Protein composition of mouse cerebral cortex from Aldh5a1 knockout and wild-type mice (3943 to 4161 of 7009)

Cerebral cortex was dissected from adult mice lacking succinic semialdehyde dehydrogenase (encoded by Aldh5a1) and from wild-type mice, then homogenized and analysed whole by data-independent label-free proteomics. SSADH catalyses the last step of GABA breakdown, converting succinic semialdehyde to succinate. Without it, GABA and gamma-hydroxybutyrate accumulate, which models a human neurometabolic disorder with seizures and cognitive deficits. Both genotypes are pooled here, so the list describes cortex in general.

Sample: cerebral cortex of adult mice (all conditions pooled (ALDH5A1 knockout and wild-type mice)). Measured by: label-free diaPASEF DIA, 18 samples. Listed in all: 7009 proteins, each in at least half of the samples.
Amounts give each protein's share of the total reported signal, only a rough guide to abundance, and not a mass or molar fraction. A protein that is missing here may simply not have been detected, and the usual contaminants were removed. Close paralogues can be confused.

| Rank | Symbol | Protein name | Share (ppm) | Detected in |
| --- | --- | --- | --- | --- |
| 3943 | Dym | Dymeclin | 31 | 18/18 |
| 3944 | Pcmtd2 | Protein-L-isoaspartate O-methyltransferase domain-containing protein 2 | 31 | 14/18 |
| 3945 | Elac1 | Zinc phosphodiesterase ELAC protein 1 | 31 | 17/18 |
| 3946 | Hikeshi | Protein Hikeshi | 31 | 18/18 |
| 3947 | Ppp1r3g | Protein phosphatase 1 regulatory subunit 3G | 31 | 17/18 |
| 3948 | Rnase4 | Ribonuclease 4 | 31 | 18/18 |
| 3949 | Spns1 | Protein spinster homolog 1 | 31 | 18/18 |
| 3950 | Capn2 | Calpain-2 catalytic subunit | 31 | 18/18 |
| 3951 | Nup214 | Nuclear pore complex protein Nup214 | 31 | 18/18 |
| 3952 | Nudt16l1 | Tudor-interacting repair regulator protein | 31 | 18/18 |
| 3953 | Lzts3 | Leucine zipper putative tumor suppressor 3 | 31 | 18/18 |
| 3954 | Apool | MICOS complex subunit Mic27 | 31 | 18/18 |
| 3955 | Mrpl49 | Large ribosomal subunit protein mL49 | 31 | 18/18 |
| 3956 | Emc10 | ER membrane protein complex subunit 10 | 31 | 18/18 |
| 3957 | Fam171a1 | Family with sequence similarity 171, member A1 | 31 | 18/18 |
| 3958 | Maip1 | m-AAA protease-interacting protein 1, mitochondrial | 31 | 18/18 |
| 3959 | Bnip1 | Vesicle transport protein SEC20 | 31 | 18/18 |
| 3960 | Pakap | Paralemmin A kinase anchor protein | 31 | 18/18 |
| 3961 | Znrd2 | Protein ZNRD2 | 31 | 18/18 |
| 3962 | Mrps24 | Small ribosomal subunit protein uS3m | 31 | 18/18 |
| 3963 | Nme3 | Nucleoside diphosphate kinase 3 | 31 | 18/18 |
| 3964 | Kidins220 | Kinase D-interacting substrate of 220 kDa | 31 | 18/18 |
| 3965 | Rgs17 | Regulator of G-protein signaling 17 | 31 | 13/18 |
| 3966 | Wdr82 | WD repeat-containing protein 82 | 31 | 18/18 |
| 3967 | Commd7 | COMM domain-containing protein 7 | 31 | 18/18 |
| 3968 | Faim2 | Protein lifeguard 2 | 31 | 14/18 |
| 3969 | Xpot | Exportin-T | 31 | 18/18 |
| 3970 | Stard3nl | STARD3 N-terminal-like protein | 31 | 18/18 |
| 3971 | Abhd17b | Alpha/beta hydrolase domain-containing protein 17B | 31 | 18/18 |
| 3972 | Slc38a2 | Sodium-coupled neutral amino acid symporter 2 | 31 | 18/18 |
| 3973 | Fem1b | Protein fem-1 homolog B | 31 | 18/18 |
| 3974 | Exd2 | Exonuclease 3'-5' domain-containing protein 2 | 31 | 18/18 |
| 3975 | Srrt | Serrate RNA effector molecule homolog | 31 | 18/18 |
| 3976 | Nherf2 | Na(+)/H(+) exchange regulatory cofactor NHE-RF | 31 | 18/18 |
| 3977 | Nacad | NAC-alpha domain-containing protein 1 | 31 | 18/18 |
| 3978 | Mrps35 | Small ribosomal subunit protein mS35 | 31 | 18/18 |
| 3979 | Rprd1a | Regulation of nuclear pre-mRNA domain-containing protein 1A | 31 | 18/18 |
| 3980 | Med28 | Mediator of RNA polymerase II transcription subunit 28 | 31 | 17/18 |
| 3981 | Htr1a | 5-hydroxytryptamine receptor 1A | 31 | 18/18 |
| 3982 | Mtatp6 | ATP synthase F(0) complex subunit a | 31 | 18/18 |
| 3983 | Ubl3 | Ubiquitin-like protein 3 | 31 | 18/18 |
| 3984 | Rps6ka4 | Ribosomal protein S6 kinase alpha-4 | 31 | 18/18 |
| 3985 | Fam117b | Protein FAM117B | 31 | 18/18 |
| 3986 | Adrm1 | Proteasomal ubiquitin receptor ADRM1 | 31 | 18/18 |
| 3987 | Nudt7 | Peroxisomal coenzyme A diphosphatase NUDT7 | 31 | 15/18 |
| 3988 | Dennd1a | DENN domain-containing protein 1A | 31 | 18/18 |
| 3989 | Zmpste24 | CAAX prenyl protease 1 homolog | 31 | 18/18 |
| 3990 | Arxes1/Arxes2 | Adipocyte-related X-chromosome expressed sequence 1 | 31 | 18/18 |
| 3991 | Atp9b | Probable phospholipid-transporting ATPase IIB | 31 | 18/18 |
| 3992 | Dnal1 | Dynein axonemal light chain 1 | 31 | 18/18 |
| 3993 | Ddhd2 | Triacylglycerol hydrolase DDHD2 | 31 | 18/18 |
| 3994 | Ipo11 | Importin-11 | 31 | 18/18 |
| 3995 | Mlycd | Malonyl-CoA decarboxylase, mitochondrial | 31 | 18/18 |
| 3996 | Cnst | Consortin | 31 | 18/18 |
| 3997 | Fip1l1 | Pre-mRNA 3'-end-processing factor FIP1 | 31 | 18/18 |
| 3998 | Fam210b | Protein FAM210B, mitochondrial | 31 | 18/18 |
| 3999 | Rp2 | Protein XRP2 | 30 | 18/18 |
| 4000 | Lrrc4 | Leucine-rich repeat-containing protein 4 | 30 | 17/18 |
| 4001 | Washc4 | WASH complex subunit 4 | 30 | 18/18 |
| 4002 | Epha5 | Ephrin type-A receptor 5 | 30 | 18/18 |
| 4003 | Spats2l | SPATS2-like protein | 30 | 18/18 |
| 4004 | Egfr | Epidermal growth factor receptor | 30 | 18/18 |
| 4005 | Cdc42se2 | CDC42 small effector protein 2 | 30 | 18/18 |
| 4006 | Rae1 | mRNA export factor | 30 | 18/18 |
| 4007 | Wipf3 | WAS/WASL-interacting protein family member 3 | 30 | 18/18 |
| 4008 | Vps50 | Syndetin | 30 | 18/18 |
| 4009 | Pfkfb2 | 6-phosphofructo-2-kinase/fructose-2,6-bisphosphatase 2 | 30 | 18/18 |
| 4010 | Rufy2 | RUN and FYVE domain-containing protein 2 | 30 | 18/18 |
| 4011 | Slc25a25 | Mitochondrial adenyl nucleotide antiporter SLC25A25 | 30 | 18/18 |
| 4012 | Sbno1 | Protein strawberry notch homolog 1 | 30 | 18/18 |
| 4013 | Nxf1 | Nuclear RNA export factor 1 | 30 | 18/18 |
| 4014 | Exosc9 | Exosome complex component RRP45 | 30 | 18/18 |
| 4015 | Anapc1 | Anaphase-promoting complex subunit 1 | 30 | 18/18 |
| 4016 | Tns3 | Tensin-3 | 30 | 18/18 |
| 4017 | Mrpl22 | Large ribosomal subunit protein uL22m | 30 | 18/18 |
| 4018 | Dennd4b | DENN domain-containing protein 4B | 30 | 18/18 |
| 4019 | Exosc4 | Exosome complex component RRP41 | 30 | 18/18 |
| 4020 | Nab2 | NGFI-A-binding protein 2 | 30 | 17/18 |
| 4021 | Abl2 | Tyrosine-protein kinase ABL2 | 30 | 18/18 |
| 4022 | Bzw2 | eIF5-mimic protein 1 | 30 | 18/18 |
| 4023 | H2-D1 | H-2 class I histocompatibility antigen, D-B alpha chain | 30 | 18/18 |
| 4024 | Adam23 | Disintegrin and metalloproteinase domain-containing protein 23 | 30 | 18/18 |
| 4025 | Bax | Apoptosis regulator BAX | 30 | 18/18 |
| 4026 | Rilpl1 | RILP-like protein 1 | 30 | 18/18 |
| 4027 | Pik3c3 | Phosphatidylinositol 3-kinase catalytic subunit type 3 | 30 | 18/18 |
| 4028 | Skic2 | Superkiller complex protein 2 | 30 | 18/18 |
| 4029 | Cox20 | Cytochrome c oxidase assembly protein COX20, mitochondrial | 30 | 18/18 |
| 4030 | Sorcs3 | VPS10 domain-containing receptor SorCS3 | 30 | 18/18 |
| 4031 | Srsf11 | Serine and arginine-rich splicing factor 11 | 30 | 18/18 |
| 4032 | Bfar | Bifunctional apoptosis regulator | 30 | 18/18 |
| 4033 | Zdhhc5 | Palmitoyltransferase ZDHHC5 | 30 | 18/18 |
| 4034 | Nkrf | NF-kappa-B-repressing factor | 30 | 18/18 |
| 4035 | Ssu72 | RNA polymerase II subunit A C-terminal domain phosphatase SSU72 | 30 | 18/18 |
| 4036 | Polb | DNA polymerase beta | 30 | 18/18 |
| 4037 | Rabgap1l | Rab GTPase-activating protein 1-like | 30 | 18/18 |
| 4038 | Nlrx1 | NLR family member X1 | 30 | 18/18 |
| 4039 | Clpx | ATP-dependent clpX-like chaperone, mitochondrial | 30 | 18/18 |
| 4040 | Custos | Protein CUSTOS | 30 | 18/18 |
| 4041 | Tln1 | Talin-1 | 30 | 18/18 |
| 4042 | Hdhd5 | Haloacid dehalogenase-like hydrolase domain-containing 5 | 30 | 18/18 |
| 4043 | Slc7a14 | Solute carrier family 7 member 14 | 30 | 18/18 |
| 4044 | Prkab2 | 5'-AMP-activated protein kinase subunit beta-2 | 30 | 18/18 |
| 4045 | Clcn6 | H(+)/Cl(-) exchange transporter 6 | 30 | 18/18 |
| 4046 | Ube4a | Ubiquitin conjugation factor E4 | 30 | 18/18 |
| 4047 | Gprin3 | G protein-regulated inducer of neurite outgrowth 3 | 30 | 18/18 |
| 4048 | Riox1 | Ribosomal oxygenase 1 | 30 | 18/18 |
| 4049 | Dmap1 | DNA methyltransferase 1-associated protein 1 | 30 | 18/18 |
| 4050 | Pomp | Proteasome maturation protein | 30 | 18/18 |
| 4051 | Metap1 | Methionine aminopeptidase 1 | 30 | 18/18 |
| 4052 | Slc14a1 | Urea transporter 1 | 30 | 18/18 |
| 4053 | Aamdc | Mth938 domain-containing protein | 30 | 18/18 |
| 4054 | Erlin1 | Erlin-1 | 30 | 18/18 |
| 4055 | Cacna1c | Voltage-dependent L-type calcium channel subunit alpha | 30 | 18/18 |
| 4056 | Pde4a | 3',5'-cyclic-AMP phosphodiesterase 4A | 30 | 18/18 |
| 4057 | Naa38 | N-alpha-acetyltransferase 38, NatC auxiliary subunit | 30 | 18/18 |
| 4058 | Mars2 | Methionine--tRNA ligase, mitochondrial | 30 | 18/18 |
| 4059 | Umad1 | UMAP1-MVP12 associated (UMA) domain containing 1 | 30 | 18/18 |
| 4060 | Wasf3 | Actin-binding protein WASF3 | 30 | 18/18 |
| 4061 | Son | Son DNA binding protein | 30 | 18/18 |
| 4062 | Mib1 | E3 ubiquitin-protein ligase MIB1 | 30 | 18/18 |
| 4063 | Galnt2 | Polypeptide N-acetylgalactosaminyltransferase 2 | 30 | 18/18 |
| 4064 | Iah1 | Isoamyl acetate-hydrolyzing esterase 1 homolog | 30 | 18/18 |
| 4065 | Sparc | SPARC | 30 | 18/18 |
| 4066 | Garnl3 | GTPase-activating Rap/Ran-GAP domain-like protein 3 | 30 | 18/18 |
| 4067 | Pex5 | Peroxisomal targeting signal 1 receptor | 30 | 18/18 |
| 4068 | Cnot7 | CCR4-NOT transcription complex subunit 7 | 30 | 18/18 |
| 4069 | Atp8a2 | Phospholipid-transporting ATPase IB | 30 | 18/18 |
| 4070 | Adar | Double-stranded RNA-specific adenosine deaminase | 30 | 18/18 |
| 4071 | Flii | Protein flightless-1 homolog | 30 | 18/18 |
| 4072 | Nup35 | Nucleoporin NUP35 | 30 | 18/18 |
| 4073 | Flnb | Filamin-B | 30 | 18/18 |
| 4074 | Isg15 | Ubiquitin-like protein ISG15 | 30 | 18/18 |
| 4075 | Ppp1r14c | Protein phosphatase 1 regulatory subunit 14C | 30 | 18/18 |
| 4076 | Dnajb14 | DnaJ homolog subfamily B member 14 | 30 | 18/18 |
| 4077 | Tbc1d22b | TBC1 domain family, member 22B | 30 | 18/18 |
| 4078 | Rnf11 | RING finger protein 11 | 30 | 18/18 |
| 4079 | Sypl1 | Synaptophysin-like protein 1 | 30 | 18/18 |
| 4080 | Efnb1 | Ephrin-B1 | 30 | 18/18 |
| 4081 | Map2k7 | Dual specificity mitogen-activated protein kinase kinase 7 | 29 | 18/18 |
| 4082 | Tbr1 | T-box brain protein 1 | 29 | 18/18 |
| 4083 | Setd7 | Histone-lysine N-methyltransferase SETD7 | 29 | 18/18 |
| 4084 | Kcnma1 | Calcium-activated potassium channel subunit alpha-1 | 29 | 18/18 |
| 4085 | Crbn | Protein cereblon | 29 | 18/18 |
| 4086 | Plxnc1 | Plexin-C1 | 29 | 18/18 |
| 4087 | Serpinb9 | Leukocyte elastase inhibitor | 29 | 18/18 |
| 4088 | Kcna2 | Potassium voltage-gated channel subfamily A member 2 | 29 | 18/18 |
| 4089 | B2m | Beta-2-microglobulin | 29 | 18/18 |
| 4090 | Bcl11a | BCL11 transcription factor A | 29 | 18/18 |
| 4091 | Man2b1 | Lysosomal alpha-mannosidase | 29 | 18/18 |
| 4092 | Tsc2 | Tuberin | 29 | 18/18 |
| 4093 | Aamp | Angio-associated migratory cell protein | 29 | 18/18 |
| 4094 | Synrg | Synergin gamma | 29 | 18/18 |
| 4095 | Mrpl42 | Large ribosomal subunit protein mL42 | 29 | 18/18 |
| 4096 | Mapk9 | Mitogen-activated protein kinase 9 | 29 | 18/18 |
| 4097 | Rmdn1 | Regulator of microtubule dynamics protein 1 | 29 | 18/18 |
| 4098 | Dmd | Dystrophin | 29 | 18/18 |
| 4099 | Wdr18 | WD repeat-containing protein 18 | 29 | 18/18 |
| 4100 | Disp2 | Protein dispatched homolog 2 | 29 | 18/18 |
| 4101 | Lss | Lanosterol synthase | 29 | 18/18 |
| 4102 | Aftph | Aftiphilin | 29 | 18/18 |
| 4103 | Brinp2 | BMP/retinoic acid-inducible neural-specific protein 2 | 29 | 18/18 |
| 4104 | Spon1 | Spondin-1 | 29 | 18/18 |
| 4105 | Fbxo6 | F-box only protein 6 | 29 | 18/18 |
| 4106 | Vps37a | Vacuolar protein sorting-associated protein 37A | 29 | 18/18 |
| 4107 | Osbp2 | Oxysterol-binding protein 2 | 29 | 18/18 |
| 4108 | Nkiras1 | NF-kappa-B inhibitor-interacting Ras-like protein 1 | 29 | 18/18 |
| 4109 | Arfip1 | Arfaptin-1 | 29 | 18/18 |
| 4110 | Eef1akmt2 | EEF1A lysine methyltransferase 2 | 29 | 18/18 |
| 4111 | Phka1 | Phosphorylase b kinase regulatory subunit alpha, skeletal muscle isoform | 29 | 18/18 |
| 4112 | Slc4a1ap | Solute carrier family 4 (anion exchanger), member 1, adaptor protein | 29 | 18/18 |
| 4113 | Fbxo21 | F-box only protein 21 | 29 | 18/18 |
| 4114 | Mul1 | Mitochondrial ubiquitin ligase activator of NFKB 1 | 29 | 17/18 |
| 4115 | Kcnj11 | ATP-sensitive inward rectifier potassium channel 11 | 29 | 17/18 |
| 4116 | Tyw5 | tRNA wybutosine-synthesizing protein 5 | 29 | 18/18 |
| 4117 | Trio | Triple functional domain protein | 29 | 18/18 |
| 4118 | Grin2a | Glutamate receptor ionotropic, NMDA 2A | 29 | 18/18 |
| 4119 | Pdp1 | [Pyruvate dehydrogenase [acetyl-transferring]]-phosphatase 1, mitochondrial | 29 | 18/18 |
| 4120 | Bcar1 | Breast cancer anti-estrogen resistance protein 1 | 29 | 18/18 |
| 4121 | Pi4kb | Phosphatidylinositol 4-kinase beta | 29 | 18/18 |
| 4122 | Pik3r2 | Phosphatidylinositol 3-kinase regulatory subunit beta | 29 | 18/18 |
| 4123 | Tmed5 | Transmembrane emp24 domain-containing protein 5 | 29 | 18/18 |
| 4124 | Pcm1 | Pericentriolar material 1 protein | 29 | 18/18 |
| 4125 | Map4k3 | Mitogen-activated protein kinase kinase kinase kinase 3 | 29 | 18/18 |
| 4126 | Bcam | Basal cell adhesion molecule | 29 | 18/18 |
| 4127 | Nyap1 | Neuronal tyrosine-phosphorylated phosphoinositide-3-kinase adapter 1 | 29 | 18/18 |
| 4128 | Slc6a15 | Sodium-dependent neutral amino acid transporter B(0)AT2 | 29 | 17/18 |
| 4129 | Lhpp | Phospholysine phosphohistidine inorganic pyrophosphate phosphatase | 29 | 18/18 |
| 4130 | Msto1 | Protein misato homolog 1 | 29 | 18/18 |
| 4131 | Bud31 | Protein BUD31 homolog | 29 | 18/18 |
| 4132 | Stk38 | Serine/threonine-protein kinase 38 | 29 | 18/18 |
| 4133 | Fam219a | 2310028H24Rik protein | 29 | 18/18 |
| 4134 | Cog4 | Conserved oligomeric Golgi complex subunit 4 | 29 | 18/18 |
| 4135 | Ctsf | Cathepsin F | 29 | 18/18 |
| 4136 | Arid1b | AT-rich interactive domain-containing protein 1B | 29 | 18/18 |
| 4137 | Hsd11b1 | 11-beta-hydroxysteroid dehydrogenase 1 | 29 | 18/18 |
| 4138 | QNG1 | Queuosine 5'-phosphate N-glycosylase/hydrolase | 29 | 18/18 |
| 4139 | Bacc1 | BPTF-associated chromatin complex component 1 | 29 | 18/18 |
| 4140 | Plcl1 | Inactive phospholipase C-like protein 1 | 29 | 18/18 |
| 4141 | Lrp1b | Low-density lipoprotein receptor-related protein 1B | 29 | 18/18 |
| 4142 | Ccnk | Cyclin-K | 29 | 18/18 |
| 4143 | Gusb | Beta-glucuronidase | 29 | 18/18 |
| 4144 | Prickle2 | Prickle-like protein 2 | 29 | 18/18 |
| 4145 | Pcdh17 | Protocadherin 17 | 29 | 18/18 |
| 4146 | Nck2 | Cytoplasmic protein NCK2 | 29 | 18/18 |
| 4147 | Tiam2 | Rho guanine nucleotide exchange factor TIAM2 | 29 | 18/18 |
| 4148 | Sephs2 | Selenide, water dikinase 2 | 29 | 18/18 |
| 4149 | Stim1 | Stromal interaction molecule 1 | 29 | 18/18 |
| 4150 | Prr36 | Proline rich 36 | 29 | 18/18 |
| 4151 | Wrnip1 | ATPase WRNIP1 | 29 | 18/18 |
| 4152 | Mipep | Mitochondrial intermediate peptidase | 29 | 18/18 |
| 4153 | Nbeal1 | Neurobeachin like 1 | 28 | 13/18 |
| 4154 | Capg | Macrophage-capping protein | 28 | 18/18 |
| 4155 | Gmppa | Mannose-1-phosphate guanylyltransferase regulatory subunit alpha | 28 | 18/18 |
| 4156 | Cwc15 | Spliceosome-associated protein CWC15 homolog | 28 | 18/18 |
| 4157 | Yars2 | Tyrosine--tRNA ligase, mitochondrial | 28 | 18/18 |
| 4158 | Rit2 | GTP-binding protein Rit2 | 28 | 18/18 |
| 4159 | Flrt1 | Leucine-rich repeat transmembrane protein FLRT1 | 28 | 18/18 |
| 4160 | Trappc11 | Trafficking protein particle complex subunit 11 | 28 | 18/18 |
| 4161 | Ankmy2 | Ankyrin repeat and MYND domain-containing protein 2 | 28 | 18/18 |